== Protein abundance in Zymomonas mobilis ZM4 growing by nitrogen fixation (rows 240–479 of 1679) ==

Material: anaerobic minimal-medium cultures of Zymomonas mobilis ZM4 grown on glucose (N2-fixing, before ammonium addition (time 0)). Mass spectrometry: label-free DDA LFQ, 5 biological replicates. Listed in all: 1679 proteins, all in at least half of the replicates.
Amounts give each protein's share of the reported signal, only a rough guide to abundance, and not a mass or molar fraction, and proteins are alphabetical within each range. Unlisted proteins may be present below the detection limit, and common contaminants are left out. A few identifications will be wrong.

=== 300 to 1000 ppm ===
acpP Acyl carrier protein
adhA Alcohol dehydrogenase 1
adk Adenylate kinase
argH Argininosuccinate lyase
argJ Arginine biosynthesis bifunctional protein ArgJ
aroA 3-phosphoshikimate 1-carboxyvinyltransferase
astB N-succinylarginine dihydrolase
carA Carbamoyl phosphate synthase small chain
cysS Cysteine--tRNA ligase
dapA 4-hydroxy-tetrahydrodipicolinate synthase
ddl D-alanine--D-alanine ligase
dxr 1-deoxy-D-xylulose 5-phosphate reductoisomerase
dxs2 1-deoxy-D-xylulose-5-phosphate synthase 2
efp Elongation factor P
folD Bifunctional protein FolD
frr Ribosome-recycling factor
glf Glucose facilitated diffusion protein
glmS Glutamine--fructose-6-phosphate aminotransferase [isomerizing]
gltX1 Glutamate--tRNA ligase 1
greA Transcription elongation factor GreA
hcp Hydroxylamine reductase
hisA 1-(5-phosphoribosyl)-5-[(5-phosphoribosylamino)methylideneamino] imidazole-4-carboxamide isomerase
hisC Histidinol-phosphate aminotransferase
hpnC Hydroxysqualene synthase
hpnD Presqualene diphosphate synthase
ilvD Dihydroxy-acid dehydratase
infA Translation initiation factor IF-1
ispDF Bifunctional enzyme IspD/IspF
lepA Elongation factor 4
leuC 3-isopropylmalate dehydratase large subunit
murA UDP-N-acetylglucosamine 1-carboxyvinyltransferase
murB UDP-N-acetylenolpyruvoylglucosamine reductase
murC UDP-N-acetylmuramate--L-alanine ligase
mutS DNA mismatch repair protein MutS
pdhA Pyruvate dehydrogenase E1 component subunit alpha
pdhC Dihydrolipoyllysine-residue acetyltransferase component of pyruvate dehydrogenase complex
pdxA 4-hydroxythreonine-4-phosphate dehydrogenase
pdxH Pyridoxine/pyridoxamine 5'-phosphate oxidase
pdxJ Pyridoxine 5'-phosphate synthase
pheS Phenylalanine--tRNA ligase alpha subunit
phoC Acid phosphatase
pstB Phosphate import ATP-binding protein PstB
purD Phosphoribosylamine--glycine ligase
purL Phosphoribosylformylglycinamidine synthase subunit PurL
pyrG CTP synthase
recA Protein RecA
rpmA Large ribosomal subunit protein bL27
rpmG Large ribosomal subunit protein bL33
rpsU Small ribosomal subunit protein bS21
sacB Levansucrase
sacC Extracellular sucrase
serS Serine--tRNA ligase
thrB Homoserine kinase
topA DNA topoisomerase 1
trpR NAD(P)H dehydrogenase (quinone)
tyrS Tyrosine--tRNA ligase
uvrA UvrABC system protein A
ZMO0004
ZMO0027
ZMO0073 CBS domain containing protein
ZMO0075 PhoH-like protein
ZMO0078 CheW protein
ZMO0113 aminodeoxychorismate synthase
ZMO0127 S1/P1 nuclease
ZMO0128 TonB-dependent receptor
ZMO0142 Pyridoxal phosphate homeostasis protein
ZMO0144 L-aspartate oxidase
ZMO0153 Probable transcriptional regulatory protein ZMO0153
ZMO0157 D-isomer specific 2-hydroxyacid dehydrogenase NAD-binding protein
ZMO0179 fructose-bisphosphate aldolase
ZMO0189 L-serine dehydratase
ZMO0200
ZMO0202 Methyl-accepting chemotaxis sensory transducer
ZMO0220 Ferredoxin
ZMO0242 H+transporting two-sector ATPase delta/epsilon subunit
ZMO0251 Endoribonuclease L-PSP
ZMO0257 Two component transcriptional regulator, winged helix family
ZMO0270 Uncharacterized protein
ZMO0309 Uncharacterized oxidoreductase YghA
ZMO0327 Sulfurtransferase
ZMO0329 Inositol-1-monophosphatase
ZMO0332
ZMO0344 Peptidase U62 modulator of DNA gyrase
ZMO0348
ZMO0355
ZMO0376
ZMO0407 GcrA cell cycle regulator
ZMO0409
ZMO0427 Cysteine desulfurase
ZMO0435 17 kDa surface antigen
ZMO0441 ATP12 ATPase
ZMO0449 Ancillary SecYEG translocon subunit/Cell division coordinator CpoB TPR domain-containing protein
ZMO0452 Pyrrolo-quinoline quinone
ZMO0453
ZMO0468
ZMO0486 FAS1-like dehydratase domain-containing protein
ZMO0490 Oligopeptidase B
ZMO0560 Aminotransferase class I and II
ZMO0563 chorismate mutase
ZMO0567
ZMO0585
ZMO0587 Orotidine 5'-phosphate decarboxylase
ZMO0624
ZMO0635 Flagellar motor switch protein FliG
ZMO0637 Flagellum-specific ATP synthase
ZMO0656 Phosphoribosyltransferase
ZMO0657 Arginine/ornithine succinyltransferase subunit
ZMO0669
ZMO0687 Thiamine pyrophosphate protein TPP binding domain protein
ZMO0692
ZMO0693 OsmC family protein
ZMO0694 YfdX protein
ZMO0704 AMP-dependent synthetase and ligase
ZMO0709
ZMO0712
ZMO0713 Ppx/GppA phosphatase
ZMO0734
ZMO0735 Biotin carboxylase
ZMO0739 Antibiotic biosynthesis monooxygenase
ZMO0748 Cysteine synthase
ZMO0753 Glutaredoxin
ZMO0756 TPR repeat-containing protein
ZMO0773 Peptidyl-prolyl cis-trans isomerase
ZMO0787 Glucose-methanol-choline oxidoreductase
ZMO0788 Gluconate 2-dehydrogenase (Acceptor)
ZMO0792 Dihydroorotase
ZMO0794 Prolyl oligopeptidase
ZMO0797 Short-chain dehydrogenase/reductase SDR
ZMO0804
ZMO0806 Leucyl aminopeptidase
ZMO0830 Probable peptidoglycan glycosyltransferase FtsW
ZMO0843
ZMO0855 Polyprenyl synthetase
ZMO0857 Cytoplasmic protein
ZMO0862 Nucleoid-associated protein ZMO0862
ZMO0876 Hopanoid biosynthesis associated membrane protein HpnM
ZMO0890
ZMO0903
ZMO0917 2-nitropropane dioxygenase, NPD
ZMO0918 Catalase
ZMO0935 Glutathione S-transferase domain protein
ZMO0937 Aromatic-amino-acid transaminase
ZMO0965 Efflux pump membrane protein
ZMO0987
ZMO0992 Peptidase S10 serine carboxypeptidase
ZMO1008 FAD linked oxidase domain protein
ZMO1021 Alpha/beta fold family hydrolase-like protein
ZMO1025 Anaerobic ribonucleoside-triphosphate reductase
ZMO1039 Ribonucleoside-diphosphate reductase
ZMO1040 TonB-dependent receptor
ZMO1089 serine-type D-Ala-D-Ala carboxypeptidase
ZMO1092
ZMO1097 Thioredoxin
ZMO1124 Two component, sigma54 specific, transcriptional regulator, Fis family
ZMO1130 CinA domain protein
ZMO1139 Acetolactate synthase
ZMO1140 Acetolactate synthase small subunit
ZMO1142 Thioredoxin reductase
ZMO1148
ZMO1167 Peptidase S15
ZMO1180
ZMO1184 Electron transfer flavoprotein-ubiquinone oxidoreductase
ZMO1189 2-polyprenylphenol 6-hydroxylase
ZMO1200 Sugar-phosphate isomerase, RpiB/LacA/LacB family
ZMO1270 8-amino-7-oxononanoate synthase
ZMO1275 Threonine dehydratase
ZMO1291 Peptidase S10 serine carboxypeptidase
ZMO1298 TonB-dependent receptor plug
ZMO1300 Uncharacterized protein
ZMO1303
ZMO1305 BMFP domain-containing protein YqiC
ZMO1312 Parvulin-like PPIase
ZMO1345 Aminopeptidase N
ZMO1347 Aromatic amino acid beta-eliminating lyase/threonine aldolase
ZMO1350 Molybdopterin binding domain protein
ZMO1353 UPF0303 protein ZMO1353
ZMO1354 OmpA/MotB domain protein
ZMO1369 Agmatine deiminase
ZMO1388 Glutathione hydrolase proenzyme
ZMO1396 Uncharacterized protein
ZMO1409 Inositol monophosphatase
ZMO1411
ZMO1417 DEAD/DEAH box helicase domain protein
ZMO1421
ZMO1423 Peptidase M16 domain protein
ZMO1442 Glucosamine inositolphosphorylceramide transferase 1 N-terminal domain-containing protein
ZMO1444
ZMO1468 Uncharacterized protein
ZMO1478
ZMO1498 Histidine triad (HIT) protein
ZMO1507
ZMO1508
ZMO1519
ZMO1528 Acriflavin resistance protein
ZMO1529 Efflux transporter, RND family, MFP subunit
ZMO1531
ZMO1543 Cobaltochelatase subunit CobT
ZMO1544 Cobaltochelatase subunit CobS
ZMO1571 Cytochrome bd ubiquinol oxidase subunit I
ZMO1583
ZMO1619 GatB/YqeY domain-containing protein
ZMO1640
ZMO1652 2-nitropropane dioxygenase NPD
ZMO1657 Tol-pal system protein YbgF
ZMO1659
ZMO1675 Protein-disulfide isomerase-like protein
ZMO1676 DUF721 domain-containing protein
ZMO1684 phosphoserine transaminase
ZMO1686 tRNA synthetase class II (G H P and S)
ZMO1689 Dihydroorotase, multifunctional complex type
ZMO1690 Chaperone DnaJ domain protein
ZMO1707
ZMO1718 Uncharacterized protein
ZMO1764 ErfK/YbiS/YcfS/YnhG family protein
ZMO1767 UTP--glucose-1-phosphate uridylyltransferase
ZMO1773 Aldo/keto reductase
ZMO1810
ZMO1820 Nitrogen fixation protein FixT
ZMO1821 SIR2-like domain-containing protein
ZMO1834 Cysteine desulfurase
ZMO1837 Putative pyrophosphorylase ModD
ZMO1844 Oxidoreductase domain protein
ZMO1871
ZMO1879 Delta-aminolevulinic acid dehydratase
ZMO1885 NADH:flavin oxidoreductase/NADH oxidase
ZMO1897
ZMO1898 Sec translocon accessory complex subunit YajC
ZMO1899
ZMO1912
ZMO1913
ZMO1919 Thiol-disulfide isomerase
ZMO1924
ZMO1925 Peptidase U32
ZMO1927 Signal peptide peptidase SppA, 67K type
ZMO1955 malate dehydrogenase (oxaloacetate-decarboxylating)
ZMO1959 Apolipoprotein A1/A4/E
ZMO2017 Capsule biosynthesis phosphatase
ZMO2025 Biopolymer transport protein ExbD/TolR
ZMO2028 Ferredoxin III
ZMOp408